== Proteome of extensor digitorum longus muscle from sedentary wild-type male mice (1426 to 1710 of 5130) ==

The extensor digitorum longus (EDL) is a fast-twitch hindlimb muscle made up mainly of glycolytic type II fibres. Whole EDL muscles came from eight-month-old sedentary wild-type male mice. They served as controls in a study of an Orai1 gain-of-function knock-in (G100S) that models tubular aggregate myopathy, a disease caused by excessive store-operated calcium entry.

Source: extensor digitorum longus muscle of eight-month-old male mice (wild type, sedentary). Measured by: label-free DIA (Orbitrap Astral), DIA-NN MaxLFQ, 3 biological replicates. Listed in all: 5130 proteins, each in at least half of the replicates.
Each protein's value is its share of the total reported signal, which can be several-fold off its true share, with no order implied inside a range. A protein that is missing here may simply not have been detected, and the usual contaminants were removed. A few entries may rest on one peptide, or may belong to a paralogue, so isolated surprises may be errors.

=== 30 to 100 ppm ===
2310002L09Rik (RIKEN cDNA 2310002L09 gene); 2310061I04Rik (RIKEN cDNA 2310061I04 gene); Ablim2 (Actin-binding LIM protein 2); Acacb (Acetyl-CoA carboxylase 2); Acot2 (Acyl-coenzyme A thioesterase 2, mitochondrial); Acsl6 (Long-chain-fatty-acid--CoA ligase 6); Adrm1 (Proteasomal ubiquitin receptor ADRM1); Afdn (Afadin); Ago2 (Protein argonaute-2); Agpat1 (1-acyl-sn-glycerol-3-phosphate acyltransferase alpha); Ahnak2 (AHNAK nucleoprotein 2); Alad (Delta-aminolevulinic acid dehydratase); Aldh5a1 (Succinate-semialdehyde dehydrogenase, mitochondrial); Anpep (Aminopeptidase N); Ap2a1 (AP-2 complex subunit alpha-1); Apoh (Beta-2-glycoprotein 1); Arhgef15 (Rho guanine nucleotide exchange factor 15).
Arl1 (ADP-ribosylation factor-like protein 1); Arpc1a (Actin-related protein 2/3 complex subunit 1A); Arpc1b (Actin-related protein 2/3 complex subunit 1B); Art1 (GPI-linked NAD(P)(+)--arginine ADP-ribosyltransferase 1); As3mt (Arsenite methyltransferase); Atox1 (Copper transport protein ATOX1); Atp2b1 (Plasma membrane calcium-transporting ATPase 1); Atp6v1b2 (V-type proton ATPase subunit B, brain isoform); Atp6v1g1 (V-type proton ATPase subunit G 1); Banf1 (Barrier-to-autointegration factor); Bcl2l13 (Bcl-2-like protein 13); Bles03 (UPF0696 protein C11orf68 homolog); Bloc1s2 (Biogenesis of lysosome-related organelles complex 1 subunit 2); Bpnt1 (3'(2'),5'-bisphosphate nucleotidase 1); Capg (Macrophage-capping protein); Cast (Calpastatin); Ccdc134 (Coiled-coil domain-containing protein 134).
Ccdc97 (Coiled-coil domain-containing protein 97); Ccs (Copper chaperone for superoxide dismutase); Cd151 (CD151 antigen); Cdc37 (Hsp90 co-chaperone Cdc37); Cdc42bpa (Serine/threonine-protein kinase MRCK alpha); Cdnf (Cerebral dopamine neurotrophic factor); Celf1 (CUGBP Elav-like family member 1); Cept1 (Choline/ethanolaminephosphotransferase 1); Chchd2 (Coiled-coil-helix-coiled-coil-helix domain-containing protein 2); Chpt1 (Cholinephosphotransferase 1); Ckap5 (Cytoskeleton-associated protein 5); Ckb (Creatine kinase B-type); Clu (Clusterin); Cnpy2 (Protein canopy homolog 2); Copa (Coatomer subunit alpha); Coq3 (Ubiquinone biosynthesis O-methyltransferase, mitochondrial); Coro1b (Coronin-1B).
Cox7b (Cytochrome c oxidase subunit 7B, mitochondrial); Cpox (Oxygen-dependent coproporphyrinogen-III oxidase, mitochondrial); Creld1 (Protein disulfide isomerase Creld1); Crk (Adapter molecule crk); Crot (Peroxisomal carnitine O-octanoyltransferase); Csnk2a1 (Casein kinase II subunit alpha); Csrp1 (Cysteine and glycine-rich protein 1); Csrp3 (Cysteine and glycine-rich protein 3); Ctnnb1/Jup (Catenin beta-1); Ctps1 (CTP synthase 1); Cul3 (Cullin-3); Cyb5a (Cytochrome b5); Cyp27a1 (Sterol 26-hydroxylase, mitochondrial); Dcakd (Dephospho-CoA kinase domain-containing protein); Ddx19a (ATP-dependent RNA helicase DDX19A); Dhrs11 (Dehydrogenase/reductase SDR family member 11); Diaph1 (Protein diaphanous homolog 1).
Dnajb11 (DnaJ homolog subfamily B member 11); Dnajb4 (DnaJ homolog subfamily B member 4); Dnm1/Dnm2 (Dynamin-1); Dpep1 (Dipeptidase 1); Dpp3 (Dipeptidyl peptidase 3); Dpyd (Dihydropyrimidine dehydrogenase [NADP(+)]); Dsp (Desmoplakin); Dstn (Destrin); Dtnb/Dtna (Dystrobrevin beta); Eea1 (Early endosome antigen 1); Eif3d (Eukaryotic translation initiation factor 3 subunit D); Eif3h (Eukaryotic translation initiation factor 3 subunit H); Eif3i (Eukaryotic translation initiation factor 3 subunit I); Eif5 (Eukaryotic translation initiation factor 5); Eif6 (Eukaryotic translation initiation factor 6); Elavl1 (ELAV-like protein 1); Eml2 (Echinoderm microtubule-associated protein-like 2).
Eri3 (ERI1 exoribonuclease 3); Erlin2 (Erlin-2); Etf1 (Eukaryotic peptide chain release factor subunit 1); Etfrf1 (Electron transfer flavoprotein regulatory factor 1); Fabp5 (Fatty acid-binding protein 5); Fam98a/Fam98b (Protein FAM98A); Farsa (Phenylalanine--tRNA ligase alpha subunit); Fbxo40 (F-box only protein 40); Fn1 (Fibronectin); Fnta (Protein farnesyltransferase/geranylgeranyltransferase type-1 subunit alpha); Gcat (2-amino-3-ketobutyrate coenzyme A ligase, mitochondrial); Gclm (Glutamate--cysteine ligase regulatory subunit); Gfm2 (Ribosome-releasing factor 2, mitochondrial); Gls (Glutaminase kidney isoform, mitochondrial); Gpam (Glycerol-3-phosphate acyltransferase 1, mitochondrial); Gspt1 (Eukaryotic peptide chain release factor GTP-binding subunit ERF3A); Gspt2/Gspt1 (Eukaryotic peptide chain release factor GTP-binding subunit ERF3B).
Gsr (Glutathione reductase, mitochondrial); Gstm4 (Glutathione S-transferase Mu 4); Gstz1 (Maleylacetoacetate isomerase); Gtdc1 (tRNA-queuosine alpha-mannosyltransferase); Hccs (Holocytochrome c-type synthase); Hdlbp (Vigilin); Hgs (Hepatocyte growth factor-regulated tyrosine kinase substrate); Hint2 (Adenosine 5'-monophosphoramidase HINT2); Hmga1 (High mobility group protein HMG-I/HMG-Y); Hmgn2 (Non-histone chromosomal protein HMG-17); Hnrnpul2 (Heterogeneous nuclear ribonucleoprotein U-like protein 2); Homer1 (Homer protein homolog 1); Hp1bp3 (Heterochromatin protein 1-binding protein 3); Hrg (Histidine-rich glycoprotein); Ighv1-15 (Immunoglobulin heavy variable V1-18); Igkv6-32 (Immunoglobulin kappa variable 6-32); Ipo7 (Importin-7).
Irgm1 (Immunity-related GTPase family M protein 1); Itih2 (Inter-alpha-trypsin inhibitor heavy chain H2); Jagn1 (Protein jagunal homolog 1); Kcna7 (Potassium voltage-gated channel subfamily A member 7); Kcnj11 (ATP-sensitive inward rectifier potassium channel 11); Kif5b (Kinesin-1 heavy chain); Kif5c/Kif5b (Kinesin heavy chain isoform 5C); Kpna6/Kpna1 (Importin subunit alpha-7); Ktn1 (Kinectin); Lamp1 (Lysosome-associated membrane glycoprotein 1); Lamp2 (Lysosome-associated membrane glycoprotein 2); Lars1 (Leucine--tRNA ligase, cytoplasmic); Ldhd (Probable D-lactate dehydrogenase, mitochondrial); Lemd2 (LEM domain-containing protein 2); Lman1 (Protein ERGIC-53); Lmnb2 (Lamin-B2); Lrrc39 (Leucine-rich repeat-containing protein 39).
Lrrc47 (Leucine-rich repeat-containing protein 47); Luc7l2 (Putative RNA-binding protein Luc7-like 2); Lyrm4 (LYR motif-containing protein 4); Map2k4 (Dual specificity mitogen-activated protein kinase kinase 4); Map7d1 (MAP7 domain-containing protein 1); Mapre3 (Microtubule-associated protein RP/EB family member 3); Matr3 (Matrin-3); Mbnl1 (Muscleblind-like protein 1); Metap1 (Methionine aminopeptidase 1); Mettl26 (Methyltransferase-like 26); Mix23 (Protein MIX23); Mob2 (MOB kinase activator 2); Mri1 (Methylthioribose-1-phosphate isomerase); Mrpl14 (Large ribosomal subunit protein uL14m); Mrpl38 (Large ribosomal subunit protein mL38); Mrpl4 (Large ribosomal subunit protein uL4m); Mrps22 (Small ribosomal subunit protein mS22).
Mrps30 (Large ribosomal subunit protein mL65); Mrrf (Ribosome-recycling factor, mitochondrial); Mrs2 (Magnesium transporter MRS2 homolog, mitochondrial); Msi2 (RNA-binding protein Musashi homolog 2); Mtm1 (Myotubularin); Mtx2 (Metaxin-2); Mup17/Mup1/Mup2 (Major urinary protein 17); Myl3 (Myosin light chain 3); Myo18a (Unconventional myosin-XVIIIa); Naa15 (N-alpha-acetyltransferase 15, NatA auxiliary subunit); Nae1 (NEDD8-activating enzyme E1 regulatory subunit); Nans (N-acetylneuraminate-9-phosphate synthase); Napb/Napa (Beta-soluble NSF attachment protein); Naprt (Nicotinate phosphoribosyltransferase); Ndufaf1 (Complex I intermediate-associated protein 30, mitochondrial); Ndufaf3 (NADH dehydrogenase [ubiquinone] 1 alpha subcomplex assembly factor 3); Ndufaf4 (NADH dehydrogenase [ubiquinone] 1 alpha subcomplex assembly factor 4).
Nenf (Neudesin); Nono (Non-POU domain-containing octamer-binding protein); Nos1 (Nitric oxide synthase 1); Npepl1 (Probable aminopeptidase NPEPL1); Nsf (Vesicle-fusing ATPase); Nudt3 (Diphosphoinositol polyphosphate phosphohydrolase 1); Ociad1 (OCIA domain-containing protein 1); Oma1 (Metalloendopeptidase OMA1, mitochondrial); Opa3 (Optic atrophy 3 protein homolog); Oplah (5-oxoprolinase); Ostf1 (Osteoclast-stimulating factor 1); Pabpc1 (Polyadenylate-binding protein 1); Palld (Palladin); Pals2 (Protein PALS2); Pam16 (Mitochondrial import inner membrane translocase subunit TIM16); Pank4 (4'-phosphopantetheine phosphatase); Parvb (Beta-parvin).
Pcyt2 (Ethanolamine-phosphate cytidylyltransferase); Pdlim1 (PDZ and LIM domain protein 1); Pdxp (Chronophin); Pepd (Xaa-Pro dipeptidase); Pfdn2 (Prefoldin subunit 2); Pls3 (Plastin-3); Ppid (Peptidyl-prolyl cis-trans isomerase D); Ppme1 (Protein phosphatase methylesterase 1); Ppp1r2 (Protein phosphatase inhibitor 2); Ppp6c (Serine/threonine-protein phosphatase 6 catalytic subunit); Prkab2 (5'-AMP-activated protein kinase subunit beta-2); Prpf19 (Pre-mRNA-processing factor 19); Ptcd3 (Small ribosomal subunit protein mS39); Ptges3l (Putative protein PTGES3L); Ptms (Parathymosin); Ptpa (Serine/threonine-protein phosphatase 2A activator); Pxmp2 (Peroxisomal membrane protein 2).
Qars1 (Glutamine--tRNA ligase); Rad23b (UV excision repair protein RAD23 homolog B); Rala/Ralb (Ras-related protein Ral-A); Rbbp4/Rbbp7 (Histone-binding protein RBBP4); Rbm3 (RNA-binding protein 3); Rdh14 (Retinol dehydrogenase 14); Rexo2 (Oligoribonuclease, mitochondrial); Rnpep (Aminopeptidase B); Rps27/Rps27l (Small ribosomal subunit protein eS27); Rraga (Ras-related GTP-binding protein A); Rragd/Rragc (Ras-related GTP-binding protein D); Rras2 (Ras-related protein R-Ras2); Sacm1l (Phosphatidylinositol-3-phosphatase SAC1); Sbds (Ribosome maturation protein SBDS); Scrn2 (Secernin-2); Sec23a (Protein transport protein Sec23A); Sec61a2 (Protein transport protein Sec61 subunit alpha isoform 2).
Sephs1 (Selenide, water dikinase 1); Septin7 (Septin-7); Serpine2 (Glia-derived nexin); Sfpq (Splicing factor, proline- and glutamine-rich); Sfxn3 (Sideroflexin-3); Sgta (Small glutamine-rich tetratricopeptide repeat-containing protein alpha); Sh3glb1 (Endophilin-B1); Sirt5 (NAD-dependent protein deacylase sirtuin-5, mitochondrial); Slc16a1 (Monocarboxylate transporter 1); Slc25a42 (Mitochondrial coenzyme A transporter SLC25A42); Slc25a51 (Mitochondrial nicotinamide adenine dinucleotide transporter SLC25A51); Slmap (Sarcolemmal membrane-associated protein); Smpx (Small muscular protein); Smyd2 (N-lysine methyltransferase SMYD2); Snx3 (Sorting nexin-3); Sorbs2 (Sorbin and SH3 domain-containing protein 2); Spart (Spartin).
Srsf2 (Serine/arginine-rich splicing factor 2); Steap3 (Metalloreductase STEAP3); Sts (Steryl-sulfatase); Stt3b (Dolichyl-diphosphooligosaccharide--protein glycosyltransferase subunit STT3B); Syne1 (Nesprin-1); Tagln3/Tagln2 (Transgelin-3); Tardbp (TAR DNA-binding protein 43); Tars3 (Threonine--tRNA ligase 2, cytoplasmic); Tbcb (Tubulin-folding cofactor B); Tha1 (L-threonine aldolase); Timm44 (Mitochondrial import inner membrane translocase subunit TIM44); Timm50 (Mitochondrial import inner membrane translocase subunit TIM50); Tinagl1 (Tubulointerstitial nephritis antigen-like); Tiprl (TIP41-like protein); Tkt (Transketolase); Tmed7 (Transmembrane p24-trafficking protein 7); Tmem167a (Protein kish-A).
Tmem43 (Transmembrane protein 43); Tmpo (Lamina-associated polypeptide 2, isoforms alpha/zeta); Tmx2 (Thioredoxin-related transmembrane protein 2); Tnni1 (Troponin I, slow skeletal muscle); Tollip (Toll-interacting protein); Tomm20 (Mitochondrial import receptor subunit TOM20 homolog); Tpm3-rs7 (Tropomyosin 3, related sequence 7); Tpp2 (Tripeptidyl-peptidase 2); Tra2b (Transformer-2 protein homolog beta); Trappc3 (Trafficking protein particle complex subunit 3); Trim54 (Tripartite motif-containing protein 54); Trip10 (Cdc42-interacting protein 4); Tsfm (Elongation factor Ts, mitochondrial); Tsn (Translin); Txnrd2 (Thioredoxin reductase 2, mitochondrial); Ubac1 (Ubiquitin-associated domain-containing protein 1); Ube2i (SUMO-conjugating enzyme UBC9).
Ube2r2 (Ubiquitin-conjugating enzyme E2 R2); Uchl1 (Ubiquitin carboxyl-terminal hydrolase isozyme L1); Ucp3 (Putative mitochondrial transporter UCP3); Uhrf1bp1 (UHRF1 (ICBP90)-binding protein 1); Usp15 (Ubiquitin carboxyl-terminal hydrolase 15); Usp47 (Ubiquitin carboxyl-terminal hydrolase 47); Vkorc1l1 (Vitamin K epoxide reductase complex subunit 1-like protein 1); Vps26a (Vacuolar protein sorting-associated protein 26A); Vps29 (Vacuolar protein sorting-associated protein 29); Xdh (Xanthine dehydrogenase/oxidase); Xpnpep1 (Xaa-Pro aminopeptidase 1); Xpo1 (Exportin-1); Yap1 (Transcriptional coactivator YAP1).